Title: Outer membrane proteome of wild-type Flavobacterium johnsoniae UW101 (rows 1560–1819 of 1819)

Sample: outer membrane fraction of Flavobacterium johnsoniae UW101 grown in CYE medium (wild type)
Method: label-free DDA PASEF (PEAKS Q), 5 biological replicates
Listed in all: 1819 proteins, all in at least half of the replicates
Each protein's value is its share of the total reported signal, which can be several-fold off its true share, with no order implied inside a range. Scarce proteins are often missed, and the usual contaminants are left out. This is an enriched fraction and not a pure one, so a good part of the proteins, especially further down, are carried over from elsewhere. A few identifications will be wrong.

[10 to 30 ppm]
aat (Leucyl/phenylalanyl-tRNA--protein transferase)
dapA (4-hydroxy-tetrahydrodipicolinate synthase)
Fjoh_0011 (Uridine kinase)
Fjoh_0036 (Two component transcriptional regulator, LuxR family)
Fjoh_0054 (HTH cro/C1-type domain-containing protein)
Fjoh_0068 (DNA recombination protein RmuC)
Fjoh_0078 (Putative tRNA (cytidine(34)-2'-O)-methyltransferase)
Fjoh_0096 (DUF4252 domain-containing protein)
Fjoh_0097 (Hypothetical lipoprotein)
Fjoh_0144 (Uncharacterized protein)
Fjoh_0224 (bPH_1 domain-containing protein)
Fjoh_0241 (Outer membrane protein beta-barrel domain-containing protein)
Fjoh_0277 (Alcohol dehydrogenase, zinc-binding domain protein)
Fjoh_0290 (Sugar phosphotransferase)
Fjoh_0345 (Polysaccharide biosynthesis protein)
Fjoh_0410 (AAA ATPase, central domain protein)
Fjoh_0449 (ABC transporter permease)
Fjoh_0515 (Prephenate dehydrogenase)
Fjoh_0585 (Uncharacterized protein)
Fjoh_0607 (Hypothetical lipoprotein)
Fjoh_0678 (Hydroxymethylglutaryl-CoA synthase)
Fjoh_0723 (BatE-like protein)
Fjoh_0731 (Tryptophan 2 3-dioxygenase (Vermilion)-like protein)
Fjoh_0779 (Candidate beta-galactosidase Glycoside hydrolase family 2)
Fjoh_0792 (Response regulator receiver protein)
Fjoh_0806 (PA14 domain-containing protein)
Fjoh_0837 (TM2 domain containing protein+B7201)
Fjoh_0984 (Uncharacterized protein)
Fjoh_0990 (Tryptophan--tRNA ligase)
Fjoh_1117 (NUDIX hydrolase)
Fjoh_1148 (Protein involved in meta-pathway of phenol degradation-like protein)
Fjoh_1153 (Uncharacterized protein)
Fjoh_1210 (Candidate alpha glycosidase Glycoside hydrolase family 13)
Fjoh_1280 (L-asparaginase, type I)
Fjoh_1383 (DUF937 domain-containing protein)
Fjoh_1385 (UbiA prenyltransferase)
Fjoh_1399 (Candidate alpha glycosidase Glycoside hydrolase family 13)
Fjoh_1418 (3-hydroxy-3-methylglutaryl coenzyme A reductase)
Fjoh_1454 (Cell cycle protein)
Fjoh_1465 (tRNA/rRNA methyltransferase (SpoU))
Fjoh_1504 (Sulfite reductase (Ferredoxin))
Fjoh_1511 (Methylenetetrahydrofolate reductase)
Fjoh_1536 (Uncharacterized protein)
Fjoh_1544 (Peptidase subfamily M16B-like protein)
Fjoh_1547 (Uncharacterized protein)
Fjoh_1633 (Sporulation domain protein)
Fjoh_1643 (Cytochrome P450)
Fjoh_1646 (Type IX secretion system membrane protein PorP/SprF)
Fjoh_1763 (DUF445 domain-containing protein)
Fjoh_1839 (Transcriptional regulator, AraC family)
Fjoh_1863 (8-amino-7-oxononanoate synthase)
Fjoh_2024 (Candidate beta-glycosidase Glycoside hydrolase family 2)
Fjoh_2034 (Glycosidase)
Fjoh_2050 (Trimeric autotransporter adhesin)
Fjoh_2125 (Galanin)
Fjoh_2404 (ABC transporter related)
Fjoh_2410 (HTH OST-type domain-containing protein)
Fjoh_2503 (Aldo/keto reductase)
Fjoh_2591 (Aminotransferase)
Fjoh_2710 (Transcriptional regulator, LacI family)
Fjoh_2720 (Beta sliding clamp)
Fjoh_2757 (Nucleoside transporter)
Fjoh_2792 (FAD-dependent pyridine nucleotide-disulphide oxidoreductase)
Fjoh_2846 (MscS Mechanosensitive ion channel)
Fjoh_2910 (DUF4258 domain-containing protein)
Fjoh_2915 (Putative thiol-disulphide oxidoreductase DCC)
Fjoh_2919 (HSDR_N_2 domain-containing protein)
Fjoh_3010 (Histidine kinase-, DNA gyrase B-, and HSP90-like ATPase)
Fjoh_3070 (Outer membrane protein-like protein)
Fjoh_3206 (Uncharacterized protein)
Fjoh_3293 (Alcohol dehydrogenase GroES domain protein)
Fjoh_3327 (Dihydrodipicolinate reductase)
Fjoh_3412 (Endo/exonuclease/phosphatase domain-containing protein)
Fjoh_3428 (Peptidase family M20)
Fjoh_3436 (N-acetyltransferase domain-containing protein)
Fjoh_3455 (Uncharacterized protein)
Fjoh_3471 (Uncharacterized protein)
Fjoh_3496 (Hypothetical lipoprotein)
Fjoh_3515 (Peptidoglycan peptidase)
Fjoh_3587 (PD-(D/E)XK nuclease superfamily protein)
Fjoh_3615 (DUF4065 domain-containing protein)
Fjoh_3820 (Multi-sensor signal transduction histidine kinase)
Fjoh_3864 (RagB/SusD domain protein)
Fjoh_3922 (HEAT repeat domain-containing protein)
Fjoh_3949 (Transmembrane protein)
Fjoh_3959 (Outer membrane protein-like protein)
Fjoh_3965 (Major facilitator superfamily MFS_1)
Fjoh_4102 (Beta-galactosidase)
Fjoh_4269 (TonB-dependent receptor, plug)
Fjoh_4536 (Putative phosphohistidine phosphatase, SixA)
Fjoh_4563 (Signal transduction histidine kinase, LytS)
Fjoh_4595 (DUF4159 domain-containing protein)
Fjoh_4606 (Alpha/beta hydrolase fold protein)
Fjoh_4663 (Transcription termination factor Rho)
Fjoh_4683 (TPM_phosphatase domain-containing protein)
Fjoh_4884 (GCN5-related N-acetyltransferase)
Fjoh_4906 (Polynucleotide adenylyltransferase/metal dependent phosphohydrolase)
Fjoh_4931 (Uncharacterized protein)
Fjoh_4978 (Hypothetical lipoprotein)
Fjoh_5002 (Corrinoid adenosyltransferase)
Fjoh_5023 (Sulfatase)
Fjoh_5035 (von Willebrand factor, type A)
Fjoh_5046 (DEAD/DEAH box helicase domain protein)
hemL (Glutamate-1-semialdehyde 2,1-aminomutase)
hypA (Hydrogenase maturation factor HypA)
prmC (Release factor glutamine methyltransferase)
ruvA (Holliday junction ATP-dependent DNA helicase RuvA)
thyA (Thymidylate synthase)

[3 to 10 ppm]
adk (Adenylate kinase)
argC (N-acetyl-gamma-glutamyl-phosphate reductase)
aroC (Chorismate synthase)
chiA (Chitinase ChiA)
coaBC (Coenzyme A biosynthesis bifunctional protein CoaBC)
cobT (Nicotinate-nucleotide--dimethylbenzimidazole phosphoribosyltransferase)
cysS (Cysteine--tRNA ligase)
ddl (D-alanine--D-alanine ligase)
Fjoh_0008 (Hypothetical lipoprotein)
Fjoh_0106 (ABC transporter related)
Fjoh_0120 (Mis12-Mtw1 protein family)
Fjoh_0134 (Esterase/lipase-like protein)
Fjoh_0240 (Uncharacterized protein)
Fjoh_0247 (GDSL-like Lipase/Acylhydrolase family protein)
Fjoh_0291 (O-antigen ligase-related domain-containing protein)
Fjoh_0299 (Candidate alpha-glycosyltransferase Glycosyltransferase family 4)
Fjoh_0305 (N-acetylneuraminate synthase)
Fjoh_0327 (Transport permease protein)
Fjoh_0337 (NAD-dependent epimerase/dehydratase)
Fjoh_0341 (Candidate alpha-glycosyltransferase Glycosyltransferase family 4)
Fjoh_0365 (Uncharacterized protein containing a pentein-type domain-like protein)
Fjoh_0406 (RNA methyltransferase, TrmH family, group 3)
Fjoh_0584 (RNA polymerase, sigma 54 subunit, RpoN)
Fjoh_0592 (Peptidase family S33)
Fjoh_0689 (Peptidase family S33)
Fjoh_0729 (4-hydroxyphenylpyruvate dioxygenase)
Fjoh_0754 (DUF2263 domain-containing protein)
Fjoh_0843 (Magnesium transporter MgtE)
Fjoh_0875 (NAD-dependent epimerase/dehydratase)
Fjoh_0920 (Peptidase_M78 domain-containing protein)
Fjoh_0921 (Uncharacterized phage-associated protein)
Fjoh_0933 (Iron dependent repressor)
Fjoh_0937 (Histidine kinase)
Fjoh_1024 (Peptidase)
Fjoh_1078 (Probable bifunctional phospholipid/glycerol acyltransferase and transporter)
Fjoh_1096 (ABC transporter related, ATPase component)
Fjoh_1149 (Omp85 domain-containing protein)
Fjoh_1176 (Fe-S metabolism associated SufE)
Fjoh_1302 (Hypothetical lipoprotein)
Fjoh_1312 (Oxidoreductase domain protein)
Fjoh_1369 (DUF4407 domain-containing protein)
Fjoh_1394 (Hypothetical lipoprotein)
Fjoh_1396 (HI0933 family protein)
Fjoh_1414 (Hemolysin, contains CBS domains)
Fjoh_1460 (ABC transport system permease protein)
Fjoh_1484 (GLPGLI family protein)
Fjoh_1518 (OMP_b-brl domain-containing protein)
Fjoh_1531 (Uncharacterized protein)
Fjoh_1565 (Endonuclease/exonuclease/phosphatase)
Fjoh_1593 (Conserved protein/domain typically associated with flavoprotein oxygenase DIM6/NTAB family-like protein)
Fjoh_1594 (DUF3127 domain-containing protein)
Fjoh_1784 (Polyprenyl synthetase)
Fjoh_1805 (Peptidoglycan glycosyltransferase)
Fjoh_1824 (Gasdermin bGSDM)
Fjoh_1825 (DUF3754 domain-containing protein)
Fjoh_1860 (ABC transporter related)
Fjoh_1889 (TPM_phosphatase domain-containing protein)
Fjoh_1892 (Transcriptional regulator)
Fjoh_1893 (Zoocin A peptidase family M23)
Fjoh_1904 (Truncated hemoglobins-like protein)
Fjoh_1918 (Hypothetical lipoprotein)
Fjoh_1961 (Amino acid permease-associated region)
Fjoh_2039 (Beta-N-acetylhexosaminidase)
Fjoh_2146 (Putative esterase)
Fjoh_2160 (Glutamate synthase (NADH) small subunit)
Fjoh_2218 (Uncharacterized protein)
Fjoh_2232 (Membrane protein SpoIIM required for sporulation)
Fjoh_2250 (GreA/GreB family elongation factor)
Fjoh_2312 (Holin-X, holin superfamily III)
Fjoh_2325 (Aldo/keto reductase)
Fjoh_2370 (Phosphoesterase, RecJ domain protein)
Fjoh_2381 (Glucosamine-6-phosphate isomerase)
Fjoh_2397 (DUF3810 domain-containing protein)
Fjoh_2426 (Polysaccharide biosynthesis protein)
Fjoh_2446 (HEAT repeat domain-containing protein)
Fjoh_2448 (DUF4870 domain-containing protein)
Fjoh_2471 (Transglutaminase domain protein)
Fjoh_2498 (Outer membrane protein beta-barrel domain-containing protein)
Fjoh_2509 (Smr domain-containing protein)
Fjoh_2513 (Candidate alpha-glycosyltransferase Glycosyltransferase family 4)
Fjoh_2516 (Glycosyl transferase family 2)
Fjoh_2543 (Uncharacterized protein)
Fjoh_2555 (Nucleoid-associated protein Fjoh_2555)
Fjoh_2568 (GCN5-related N-acetyltransferase)
Fjoh_2592 (OstA family protein)
Fjoh_2599 (Lactate utilization protein B/C)
Fjoh_2603 (SRPBCC family protein)
Fjoh_2780 (Thioredoxin-related protein-like protein)
Fjoh_2783 (S1 motif domain-containing protein)
Fjoh_2802 (Phospholipid/glycerol acyltransferase)
Fjoh_2844 (Glyoxalase)
Fjoh_2962 (SSS sodium solute transporter superfamily)
Fjoh_3030 (Uncharacterized protein)
Fjoh_3111 (Candidate beta-glycosidase Glycoside hydrolase family 2)
Fjoh_3137 (Anti-sigma-factor antagonist)
Fjoh_3189 (Virulence factor family protein)
Fjoh_3196 (Luciferase family protein)
Fjoh_3250 (RagB/SusD domain protein)
Fjoh_3251 (SusC-like TonB-dependent receptor)
Fjoh_3409 (tRNA--hydroxylase)
Fjoh_3501 (Alpha/beta hydrolase)
Fjoh_3526 (Response regulator receiver protein)
Fjoh_3593 (Bacteroides conjugative transposon transposase TnpA-like protein)
Fjoh_3628 (Transcriptional regulator, XRE family)
Fjoh_3630 (KAP P-loop domain protein)
Fjoh_3691 (NERD domain protein)
Fjoh_3707 (DUF4276 family protein)
Fjoh_3936 (Multi-sensor signal transduction histidine kinase)
Fjoh_3948 (Hypothetical lipoprotein)
Fjoh_3954 (Helix-turn-helix-domain containing protein, AraC type)
Fjoh_4053 (Putative transcriptional regulator, Crp/Fnr family)
Fjoh_4080 (Alpha-L-rhamnosidase)
Fjoh_4090 (DUF6298 domain-containing protein)
Fjoh_4131 (Transporter, hydrophobe/amphiphile efflux-1 (HAE1) family)
Fjoh_4294 (Efflux transporter, RND family, MFP subunit)
Fjoh_4365 (Histone H1)
Fjoh_4367 (Uncharacterized protein)
Fjoh_4551 (Redoxin domain protein)
Fjoh_4600 (Uncharacterized protein)
Fjoh_4613 (NLP/P60 protein dipeptidyl peptidase VI)
Fjoh_4627 (Oxygen sensor histidine kinase NreB)
Fjoh_4694 (ArsR family transcriptional regulator)
Fjoh_4710 (SH3, type 3 domain protein)
Fjoh_4913 (Signal transduction histidine kinase, LytS)
Fjoh_4918 (Transferase hexapeptide repeat containing protein)
Fjoh_4989 (Candidate beta-D/alpha-L-glycosyltransferase Glycosyltransferase family 2)
Fjoh_4998 (O-methyltransferase-like protein)
Fjoh_4999 (HTH cro/C1-type domain-containing protein)
Fjoh_5001 (ABC transporter related)
Fjoh_5015 (Adenylosuccinate lyase)
gldA (GldA)
gldO (GldO)
gmk (Guanylate kinase)
greA (Transcription elongation factor GreA)
hisI (Histidine biosynthesis bifunctional protein HisIE)
hutI (Imidazolonepropionase)
infA (Translation initiation factor IF-1)
leuB (3-isopropylmalate dehydrogenase)
lipB (Octanoyltransferase)
murI (Glutamate racemase)
panC (Pantothenate synthetase)
priA (Primosomal protein N')
prmA (Ribosomal protein L11 methyltransferase)
purK (N5-carboxyaminoimidazole ribonucleotide synthase)
pyrE (Orotate phosphoribosyltransferase)
pyrF (Orotidine 5'-phosphate decarboxylase)
rlmH (Ribosomal RNA large subunit methyltransferase H)
thiL (Thiamine-monophosphate kinase)
trmD (tRNA (guanine-N(1)-)-methyltransferase)
trpA (Tryptophan synthase alpha chain)
truB (tRNA pseudouridine synthase B)

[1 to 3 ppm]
Fjoh_1714 (DUF2797 domain-containing protein)